NCU07363 – Uncharacterized protein in Neurospora crassa [Q7S0C0]

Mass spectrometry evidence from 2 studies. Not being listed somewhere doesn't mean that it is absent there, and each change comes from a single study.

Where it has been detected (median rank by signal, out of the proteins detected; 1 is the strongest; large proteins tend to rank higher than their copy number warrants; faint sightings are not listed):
  mycelium [#910 of 3600 (1 study)]
  conidia [#1300 of 3600 (1 study)]
  cultured cells [#2100 of 3600 (1 study)]